== MYH15 Myosin-15, Homo sapiens ==

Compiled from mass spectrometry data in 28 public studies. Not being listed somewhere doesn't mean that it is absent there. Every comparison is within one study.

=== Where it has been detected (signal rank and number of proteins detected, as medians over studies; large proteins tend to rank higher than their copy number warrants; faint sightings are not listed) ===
skeletal muscle fibers; no. 120 of 2000 (5 studies, 90 to 1700)
myotubes; no. 200 of 4800 (1 study)
IMR-90 cells; no. 670 of 7500 (1 study)
soleus muscle; no. 700 of 5800 (1 study)
EBC-1 cells; no. 1300 of 7100 (1 study)
temporal lobe; no. 1100 of 3800 (1 study)
lymph node; no. 1000 of 2000 (1 study)
heart left ventricle; no. 1800 of 5500 (3 studies, 530 to 3800)
colon submucosa/wall; no. 1400 of 3000 (1 study)
muscle-tendon tissue; no. 1400 of 3000 (1 study)
differentiated neurons; no. 1600 of 3200 (1 study)
hCMEC/D3 cells; no. 1700 of 3200 (1 study)
thyroid; no. 1300 of 1900 (1 study)
neuroepithelial stem cells; no. 1800 of 3200 (1 study)
giant cell tumor of bone cells; no. 3700 of 7000 (1 study)
osteosarcoma cells; no. 3700 of 7100 (1 study)
melanoma; no. 3900 of 7300 (1 study)
colorectal tumor; no. 4600 of 10000 (1 study)
perirhinal cortex; no. 3400 of 4900 (1 study)
bone marrow mesenchymal stem cells; no. 4100 of 7100 (1 study)
osteoblasts; no. 4300 of 7100 (1 study)
adrenal gland; no. 4400 of 6300 (1 study)
SEM cells; no. 5400 of 8100 (1 study)

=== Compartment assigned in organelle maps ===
mitochondrion (UniProt gives cytoplasm and myofibril); NCI-H2009 cells

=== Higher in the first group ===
cultured human cells | covalent PIN1 inhibitor CL41 vs DMSO | 1.5x (n=2)
cultured human cells | covalent PIN1 inhibitor CL71 vs DMSO | 1.5x (n=2)
cultured human cells | covalent PIN1 inhibitor CL74 vs DMSO | 1.6x (n=2)
human neocortex-derived neuroepithelial stem cell cultures | 90 days of differentiation vs undifferentiated stem cells | 1.5x (n=3)
human HT-1080 fibrosarcoma cells | elesclomol with CuCl2 vs vehicle (DMSO) | 1.3x (n=3)
human induced pluripotent stem cells differentiated into keratinocytes in culture | day 17 of differentiation vs day 0 | 2x (n=5)
human PaTu-8902 pancreatic cancer cells | 5 uM brequinar (7 days) vs DMSO | 3.9x (n=3)

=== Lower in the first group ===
human induced pluripotent stem cells differentiated into keratinocytes in culture | passage 0 vs day 17 of differentiation | 1.7x (n=5)